Title: cids-1 (CID domain-containing protein 1), Caenorhabditis elegans [P34281]

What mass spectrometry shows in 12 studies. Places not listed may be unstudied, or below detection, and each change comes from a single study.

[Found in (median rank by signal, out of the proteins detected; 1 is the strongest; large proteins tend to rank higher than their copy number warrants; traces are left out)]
• gonad — rank 1300 of 2500 (1 study)
• whole organism — rank 2800 of 5200 (2 studies, 2700 to 2900)
• whole animal — rank 3200 of 5200 (2 studies, 3000 to 3400)
• young adult — rank 3300 of 5200 (2 studies, 3000 to 3600)
• L4 larva — rank 3700 of 6000 (1 study)
• whole body — rank 3500 of 5200 (3 studies, 3400 to 3500)

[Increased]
• day 6 vs day 0, wild type — insoluble protein aggregates from Caenorhabditis elegans — 1.7× (n=3)

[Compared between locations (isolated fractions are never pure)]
• gonad vs intestine, tissue pooled from five worms — Caenorhabditis elegans — quantified only in gonad, 5 worms (n=4)